== Collagenase-treated versus untreated rat precision-cut liver slices after 24 h culture ==

Rat precision-cut liver slices, thin living sections that keep the liver's structure, were cultured for 24 h with or without 2 mg/mL collagenase. Collagenase digests collagen in the extracellular matrix and is used to help release extracellular vesicles trapped in tissue. The preparation was not a pure enzyme and may contain other proteases.

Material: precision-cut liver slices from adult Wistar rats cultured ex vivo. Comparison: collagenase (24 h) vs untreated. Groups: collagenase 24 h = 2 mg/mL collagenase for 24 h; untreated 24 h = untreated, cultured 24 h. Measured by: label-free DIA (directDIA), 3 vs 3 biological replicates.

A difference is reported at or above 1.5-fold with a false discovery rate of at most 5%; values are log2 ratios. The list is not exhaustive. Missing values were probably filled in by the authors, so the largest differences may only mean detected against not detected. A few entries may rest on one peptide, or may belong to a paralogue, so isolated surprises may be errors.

Of 1688 proteins tested, 3 were higher and 25 lower in “collagenase 24 h” than in “untreated 24 h”.

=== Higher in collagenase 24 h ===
gene,protein,log2 ratio
Dpyd,Dihydropyrimidine dehydrogenase [NADP(+)],+1.5
Ndufs4,"NADH dehydrogenase [ubiquinone] iron-sulfur protein 4, mitochondrial",+0.6
Ndufv2,"NADH dehydrogenase [ubiquinone] flavoprotein 2, mitochondrial",+0.6

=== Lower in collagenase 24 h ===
gene name,description,log2 ratio
Tinagl1,Tubulointerstitial nephritis antigen-like,-2.5
Col1a2,Collagen alpha-2(I) chain,-2.2
Fgb,Fibrinogen beta chain,-2.0
Fga,Fibrinogen alpha chain,-1.9
Fn1,Fibronectin,-1.7
Bgn,Biglycan,-1.6
Clu,Clusterin,-1.6
Col1a1,Collagen alpha-1(I) chain,-1.6
Apoa5,Apolipoprotein A-V,-1.5
Fgl1,Fibrinogen-like protein 1,-1.5
Fgg,Fibrinogen gamma chain,-1.4
Sdc4,Syndecan-4,-1.0
Rbmxl1/Rbmxrtl,"RNA binding motif protein, X-linked-like-1",-1.0
Hspb8,Heat shock protein beta-8,-1.0
Rps19,Small ribosomal subunit protein eS19,-0.9
Matr3,Matrin-3,-0.9
Khsrp,Far upstream element-binding protein 2,-0.9
Cyp2c7,Cytochrome P450 2C7,-0.8
Abcc2,ATP-binding cassette sub-family C member 2,-0.7
Rps20,Small ribosomal subunit protein uS10,-0.7
Rps5,Small ribosomal subunit protein uS7,-0.7
Hpx,Hemopexin,-0.7
Orm1,Alpha-1-acid glycoprotein,-0.7
Kif1c,Kinesin-like protein KIF1C,-0.7
Lrp1,Prolow-density lipoprotein receptor-related protein 1,-0.6

Most of the proteins that fall are extracellular: type I collagen chains, fibronectin, biglycan, TINAGL1 and the three fibrinogen chains, along with clusterin, hemopexin and alpha-1-acid glycoprotein. A few ribosomal proteins also decrease. The few increases include dihydropyrimidine dehydrogenase and two subunits of mitochondrial complex I.